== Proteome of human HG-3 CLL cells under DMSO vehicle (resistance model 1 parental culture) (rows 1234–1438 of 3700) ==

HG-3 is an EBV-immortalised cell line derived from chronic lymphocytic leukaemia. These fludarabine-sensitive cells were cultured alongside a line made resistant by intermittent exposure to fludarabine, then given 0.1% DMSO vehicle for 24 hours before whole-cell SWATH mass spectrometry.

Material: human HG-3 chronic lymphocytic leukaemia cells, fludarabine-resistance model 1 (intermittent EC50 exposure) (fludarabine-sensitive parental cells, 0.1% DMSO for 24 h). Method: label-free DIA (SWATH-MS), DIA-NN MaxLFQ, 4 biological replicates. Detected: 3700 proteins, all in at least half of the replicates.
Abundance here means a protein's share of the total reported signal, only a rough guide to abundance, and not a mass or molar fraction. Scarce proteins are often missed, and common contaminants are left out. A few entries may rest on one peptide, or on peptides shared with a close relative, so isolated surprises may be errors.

• NOP10, H/ACA ribonucleoprotein complex subunit 3 [Q9NPE3]; 0.017%
• LRRC40, Leucine-rich repeat-containing protein 40 [Q9H9A6]; 0.017%
• HSPA14, Heat shock 70 kDa protein 14 [Q0VDF9]; 0.017%
• CPNE1, Copine-1 [Q99829]; 0.017%
• ZC3HAV1, Zinc finger CCCH-type antiviral protein 1 [Q7Z2W4]; 0.017%
• LTA4H, Leukotriene A-4 hydrolase [P09960]; 0.017%
• IGF2BP3, Insulin-like growth factor 2 mRNA-binding protein 3 [O00425]; 0.017%
• POR, NADPH--cytochrome P450 reductase [P16435]; 0.017%
• RFTN1, Raftlin [Q14699]; 0.017%
• ANXA2, Annexin A2 [P07355]; 0.017%
• UBA2, SUMO-activating enzyme subunit 2 [Q9UBT2]; 0.017%
• DKC1, H/ACA ribonucleoprotein complex subunit DKC1 [O60832]; 0.017%
• RANBP3, Ran-binding protein 3 [Q9H6Z4]; 0.017%
• PSMB5, Proteasome subunit beta type-5 [P28074]; 0.017%
• FTL, Ferritin light chain [P02792]; 0.017%
• DNM1L, Dynamin-1-like protein [O00429]; 0.017%
• USP3, Ubiquitin carboxyl-terminal hydrolase 3 [Q9Y6I4]; 0.017%
• DDX18, ATP-dependent RNA helicase DDX18 [Q9NVP1]; 0.017%
• XPOT, Exportin-T [O43592]; 0.017%
• ASL, Argininosuccinate lyase [P04424]; 0.017%
• WDR36, WD repeat-containing protein 36 [Q8NI36]; 0.017%
• DFFA, DNA fragmentation factor subunit alpha [O00273]; 0.017%
• RNPEP, Aminopeptidase B [Q9H4A4]; 0.017%
• AP1G1, AP-1 complex subunit gamma-1 [O43747]; 0.017%
• NUBP1, Cytosolic Fe-S cluster assembly factor NUBP1 [P53384]; 0.017%
• RAB27A, Ras-related protein Rab-27A [P51159]; 0.017%
• ACOT13, Acyl-coenzyme A thioesterase 13 [Q9NPJ3]; 0.017%
• MIX23, Protein MIX23 [Q4VC31]; 0.017%
• STK10, Serine/threonine-protein kinase 10 [O94804]; 0.017%
• MFAP1, Microfibrillar-associated protein 1 [P55081]; 0.017%
• CBR1, Carbonyl reductase [NADPH] 1 [P16152]; 0.017%
• NCKAP1L, Nck-associated protein 1-like [P55160]; 0.017%
• BAG6, Large proline-rich protein BAG6 [P46379]; 0.017%
• VAPA, Vesicle-associated membrane protein-associated protein A [Q9P0L0]; 0.017%
• NUDT3, Diphosphoinositol polyphosphate phosphohydrolase 1 [O95989]; 0.017%
• TM9SF3, Transmembrane 9 superfamily member 3 [Q9HD45]; 0.017%
• MAPK3, Mitogen-activated protein kinase 3 [P27361]; 0.017%
• SYPL1, Synaptophysin-like protein 1 [Q16563]; 0.017%
• SRPRB, Signal recognition particle receptor subunit beta [Q9Y5M8]; 0.017%
• WRAP53, Telomerase Cajal body protein 1 [Q9BUR4]; 0.017%
• DNAJA1, DnaJ homolog subfamily A member 1 [P31689]; 0.017%
• AP2B1, AP-2 complex subunit beta [P63010]; 0.017%
• NUP160, Nuclear pore complex protein Nup160 [Q12769]; 0.017%
• ERGIC1, Endoplasmic reticulum-Golgi intermediate compartment protein 1 [Q969X5]; 0.017%
• TOLLIP, Toll-interacting protein [Q9H0E2]; 0.017%
• NDUFS2, NADH dehydrogenase [ubiquinone] iron-sulfur protein 2, mitochondrial [O75306]; 0.016%
• PPA2, Inorganic pyrophosphatase 2, mitochondrial [Q9H2U2]; 0.016%
• PDCL3, Phosducin-like protein 3 [Q9H2J4]; 0.016%
• FKBP3, Peptidyl-prolyl cis-trans isomerase FKBP3 [Q00688]; 0.016%
• BST2, Bone marrow stromal antigen 2 [Q10589]; 0.016%
• SNRPA, U1 small nuclear ribonucleoprotein A [P09012]; 0.016%
• ERAP1, Endoplasmic reticulum aminopeptidase 1 [Q9NZ08]; 0.016%
• CCDC12, Coiled-coil domain-containing protein 12 [Q8WUD4]; 0.016%
• DDRGK1, DDRGK domain-containing protein 1 [Q96HY6]; 0.016%
• PPP6C, Serine/threonine-protein phosphatase 6 catalytic subunit [O00743]; 0.016%
• TTLL12, Tubulin--tyrosine ligase-like protein 12 [Q14166]; 0.016%
• RAD23A, UV excision repair protein RAD23 homolog A [P54725]; 0.016%
• IDH3B, Isocitrate dehydrogenase [NAD] subunit beta, mitochondrial [O43837]; 0.016%
• GMPPB, Mannose-1-phosphate guanylyltransferase catalytic subunit beta [Q9Y5P6]; 0.016%
• TNPO3, Transportin-3 [Q9Y5L0]; 0.016%
• SLTM, SAFB-like transcription modulator [Q9NWH9]; 0.016%
• ARL1, ADP-ribosylation factor-like protein 1 [P40616]; 0.016%
• MRPS27, Small ribosomal subunit protein mS27 [Q92552]; 0.016%
• OCIAD1, OCIA domain-containing protein 1 [Q9NX40]; 0.016%
• HMOX2, Heme oxygenase 2 [P30519]; 0.016%
• PRPF40A, Pre-mRNA-processing factor 40 homolog A [O75400]; 0.016%
• NCLN, BOS complex subunit NCLN [Q969V3]; 0.016%
• NDUFA10, NADH dehydrogenase [ubiquinone] 1 alpha subcomplex subunit 10, mitochondrial [O95299]; 0.016%
• TSR1, Pre-rRNA-processing protein TSR1 homolog [Q2NL82]; 0.016%
• CD2BP2, CD2 antigen cytoplasmic tail-binding protein 2 [O95400]; 0.016%
• PMPCA, Mitochondrial-processing peptidase subunit alpha [Q10713]; 0.016%
• RAB6A, Ras-related protein Rab-6A [P20340]; 0.016%
• MMRN1, Multimerin-1 [Q13201]; 0.016%
• GGCT, Gamma-glutamylcyclotransferase [O75223]; 0.016%
• HVCN1, Voltage-gated hydrogen channel 1 [Q96D96]; 0.016%
• CAPNS1, Calpain small subunit 1 [P04632]; 0.016%
• MRPL9, Large ribosomal subunit protein bL9m [Q9BYD2]; 0.016%
• CPSF7, Cleavage and polyadenylation specificity factor subunit 7 [Q8N684]; 0.016%
• MRPL2, Large ribosomal subunit protein uL2m [Q5T653]; 0.016%
• KYAT3, Kynurenine--oxoglutarate transaminase 3 [Q6YP21]; 0.016%
• CD5, T-cell surface glycoprotein CD5 [P06127]; 0.016%
• STK4, Serine/threonine-protein kinase 4 [Q13043]; 0.016%
• CIZ1, Cip1-interacting zinc finger protein [Q9ULV3]; 0.016%
• NFYC, Nuclear transcription factor Y subunit gamma [Q13952]; 0.016%
• PRKCB, Protein kinase C beta type [P05771]; 0.016%
• PTCD3, Small ribosomal subunit protein mS39 [Q96EY7]; 0.016%
• CTSD, Cathepsin D [P07339]; 0.016%
• HNRNPH2, Heterogeneous nuclear ribonucleoprotein H2 [P55795]; 0.016%
• IMP4, U3 small nucleolar ribonucleoprotein protein IMP4 [Q96G21]; 0.016%
• NIT2, Omega-amidase NIT2 [Q9NQR4]; 0.016%
• CUL1, Cullin-1 [Q13616]; 0.016%
• PPP1R14B, Protein phosphatase 1 regulatory subunit 14B [Q96C90]; 0.016%
• FAHD2A, Oxaloacetate tautomerase FAHD2A, mitochondrial [Q96GK7]; 0.016%
• APEX1, DNA repair nuclease/redox regulator APEX1 [P27695]; 0.016%
• OPA1, Dynamin-like GTPase OPA1, mitochondrial [O60313]; 0.016%
• MTHFD2, Bifunctional methylenetetrahydrofolate dehydrogenase/cyclohydrolase, mitochondrial [P13995]; 0.016%
• CAPG, Macrophage-capping protein [P40121]; 0.016%
• EXOSC4, Exosome complex component RRP41 [Q9NPD3]; 0.016%
• SMAP1, Stromal membrane-associated protein 1 [Q8IYB5]; 0.016%
• NOB1, RNA-binding protein NOB1 [Q9ULX3]; 0.016%
• DDX56, Probable ATP-dependent RNA helicase DDX56 [Q9NY93]; 0.016%
• NAGK, N-acetyl-D-glucosamine kinase [Q9UJ70]; 0.016%
• MRPL50, Large ribosomal subunit protein mL50 [Q8N5N7]; 0.015%
• HACD3, Very-long-chain (3R)-3-hydroxyacyl-CoA dehydratase 3 [Q9P035]; 0.015%
• UBL4A, Ubiquitin-like protein 4A [P11441]; 0.015%
• PDXP, Chronophin [Q96GD0]; 0.015%
• QKI, KH domain-containing RNA-binding protein QKI [Q96PU8]; 0.015%
• ATG3, Ubiquitin-like-conjugating enzyme ATG3 [Q9NT62]; 0.015%
• IST1, IST1 homolog [P53990]; 0.015%
• BYSL, Bystin [Q13895]; 0.015%
• LIG1, DNA ligase 1 [P18858]; 0.015%
• MCCC1, Methylcrotonoyl-CoA carboxylase subunit alpha, mitochondrial [Q96RQ3]; 0.015%
• PDK3, [Pyruvate dehydrogenase (acetyl-transferring)] kinase isozyme 3, mitochondrial [Q15120]; 0.015%
• LRBA, Lipopolysaccharide-responsive and beige-like anchor protein [P50851]; 0.015%
• DCTPP1, dCTP pyrophosphatase 1 [Q9H773]; 0.015%
• NDRG2, Protein NDRG2 [Q9UN36]; 0.015%
• AGL, Glycogen debranching enzyme [P35573]; 0.015%
• PDXK, Pyridoxal kinase [O00764]; 0.015%
• DCTN1, Dynactin subunit 1 [Q14203]; 0.015%
• NANS, N-acetylneuraminate-9-phosphate synthase [Q9NR45]; 0.015%
• PLS3, Plastin-3 [P13797]; 0.015%
• XPO7, Exportin-7 [Q9UIA9]; 0.015%
• CHRAC1, Chromatin accessibility complex protein 1 [Q9NRG0]; 0.015%
• CNOT3, CCR4-NOT transcription complex subunit 3 [O75175]; 0.015%
• TRAF1, TNF receptor-associated factor 1 [Q13077]; 0.015%
• PTPN11, Tyrosine-protein phosphatase non-receptor type 11 [Q06124]; 0.015%
• ETV6, Transcription factor ETV6 [P41212]; 0.015%
• PPP2R2A, Serine/threonine-protein phosphatase 2A 55 kDa regulatory subunit B alpha isoform [P63151]; 0.015%
• GAK, Cyclin-G-associated kinase [O14976]; 0.015%
• SLC1A4, Neutral amino acid transporter A [P43007]; 0.015%
• ECI1, Enoyl-CoA delta isomerase 1, mitochondrial [P42126]; 0.015%
• NUP133, Nuclear pore complex protein Nup133 [Q8WUM0]; 0.015%
• MRPL45, Large ribosomal subunit protein mL45 [Q9BRJ2]; 0.015%
• CTPS2, CTP synthase 2 [Q9NRF8]; 0.015%
• MRPL23, Large ribosomal subunit protein uL23m [Q16540]; 0.015%
• TSTD1, Thiosulfate:glutathione sulfurtransferase [Q8NFU3]; 0.015%
• RABEP2, Rab GTPase-binding effector protein 2 [Q9H5N1]; 0.015%
• TXNRD1, Thioredoxin reductase 1, cytoplasmic [Q16881]; 0.015%
• FAM136A, Protein FAM136A [Q96C01]; 0.015%
• HLA-DQA2, HLA class II histocompatibility antigen, DQ alpha 2 chain [P01906]; 0.015%
• ILKAP, Integrin-linked kinase-associated serine/threonine phosphatase 2C [Q9H0C8]; 0.015%
• XPNPEP1, Xaa-Pro aminopeptidase 1 [Q9NQW7]; 0.015%
• NAE1, NEDD8-activating enzyme E1 regulatory subunit [Q13564]; 0.015%
• GRWD1, Glutamate-rich WD repeat-containing protein 1 [Q9BQ67]; 0.015%
• CRYBG1, Beta/gamma crystallin domain-containing protein 1 [Q9Y4K1]; 0.015%
• EIF2B4, Translation initiation factor eIF2B subunit delta [Q9UI10]; 0.015%
• CYFIP2, Cytoplasmic FMR1-interacting protein 2 [Q96F07]; 0.015%
• GIGYF2, GRB10-interacting GYF protein 2 [Q6Y7W6]; 0.015%
• CD40, Tumor necrosis factor receptor superfamily member 5 [P25942]; 0.015%
• COX5B, Cytochrome c oxidase subunit 5B, mitochondrial [P10606]; 0.015%
• NUP43, Nucleoporin Nup43 [Q8NFH3]; 0.015%
• CD99, CD99 antigen [P14209]; 0.015%
• SEC13, Protein SEC13 homolog [P55735]; 0.015%
• CACTIN, Splicing factor Cactin [Q8WUQ7]; 0.015%
• IK, Protein Red [Q13123]; 0.015%
• CIAPIN1, Anamorsin [Q6FI81]; 0.015%
• SEC22B, Vesicle-trafficking protein SEC22b [O75396]; 0.015%
• PPIE, Peptidyl-prolyl cis-trans isomerase E [Q9UNP9]; 0.015%
• TIAL1, Nucleolysin TIAR [Q01085]; 0.015%
• PPID, Peptidyl-prolyl cis-trans isomerase D [Q08752]; 0.015%
• EIF2AK2, Interferon-induced, double-stranded RNA-activated protein kinase [P19525]; 0.015%
• DNAJC9, DnaJ homolog subfamily C member 9 [Q8WXX5]; 0.015%
• GTPBP4, GTP-binding protein 4 [Q9BZE4]; 0.015%
• LUC7L, Putative RNA-binding protein Luc7-like 1 [Q9NQ29]; 0.015%
• IDE, Insulin-degrading enzyme [P14735]; 0.015%
• SHPK, Sedoheptulokinase [Q9UHJ6]; 0.015%
• MRPL54, Large ribosomal subunit protein mL54 [Q6P161]; 0.015%
• EEF1E1, Eukaryotic translation elongation factor 1 epsilon-1 [O43324]; 0.015%
• KIF5B, Kinesin-1 heavy chain [P33176]; 0.015%
• NPM3, Nucleoplasmin-3 [O75607]; 0.015%
• BUD23, 18S rRNA (guanine-N(7))-methyltransferase [O43709]; 0.015%
• ACOT9, Acyl-coenzyme A thioesterase 9, mitochondrial [Q9Y305]; 0.015%
• HINT1, Adenosine 5'-monophosphoramidase HINT1 [P49773]; 0.014%
• CCNK, Cyclin-K [O75909]; 0.014%
• PRKACA, cAMP-dependent protein kinase catalytic subunit alpha [P17612]; 0.014%
• PPP5C, Serine/threonine-protein phosphatase 5 [P53041]; 0.014%
• GYG1, Glycogenin-1 [P46976]; 0.014%
• GTF2A2, Transcription initiation factor IIA subunit 2 [P52657]; 0.014%
• FLII, Protein flightless-1 homolog [Q13045]; 0.014%
• SRSF11, Serine/arginine-rich splicing factor 11 [Q05519]; 0.014%
• PALM2AKAP2, PALM2-AKAP2 fusion protein [Q9Y2D5]; 0.014%
• NCF4, Neutrophil cytosol factor 4 [Q15080]; 0.014%
• PRKAR2A, cAMP-dependent protein kinase type II-alpha regulatory subunit [P13861]; 0.014%
• PUS1, Pseudouridylate synthase 1 homolog [Q9Y606]; 0.014%
• MSI2, RNA-binding protein Musashi homolog 2 [Q96DH6]; 0.014%
• NUP188, Nucleoporin NUP188 [Q5SRE5]; 0.014%
• PYGB, Glycogen phosphorylase, brain form [P11216]; 0.014%
• CLIC4, Chloride intracellular channel protein 4 [Q9Y696]; 0.014%
• PAK2, Serine/threonine-protein kinase PAK 2 [Q13177]; 0.014%
• CAMK2D, Calcium/calmodulin-dependent protein kinase type II subunit delta [Q13557]; 0.014%
• ACACA, Acetyl-CoA carboxylase 1 [Q13085]; 0.014%
• NUP107, Nuclear pore complex protein Nup107 [P57740]; 0.014%
• MPDU1, Mannose-P-dolichol utilization defect 1 protein [O75352]; 0.014%
• UBR7, Putative E3 ubiquitin-protein ligase UBR7 [Q8N806]; 0.014%
• CD2AP, CD2-associated protein [Q9Y5K6]; 0.014%
• UNC45A, Protein unc-45 homolog A [Q9H3U1]; 0.014%
• EHD1, EH domain-containing protein 1 [Q9H4M9]; 0.014%
• DHRS7, Dehydrogenase/reductase SDR family member 7 [Q9Y394]; 0.014%
• PFDN4, Prefoldin subunit 4 [Q9NQP4]; 0.014%
• ECHDC1, Ethylmalonyl-CoA decarboxylase [Q9NTX5]; 0.014%
• RPL36AL, Ribosomal protein eL42-like [Q969Q0]; 0.014%
• METTL5, rRNA N(6)-adenosine-methyltransferase METTL5 [Q9NRN9]; 0.014%
• MRPS22, Small ribosomal subunit protein mS22 [P82650]; 0.014%
• LAMTOR4, Ragulator complex protein LAMTOR4 [Q0VGL1]; 0.014%
• PDCD6, Programmed cell death protein 6 [O75340]; 0.014%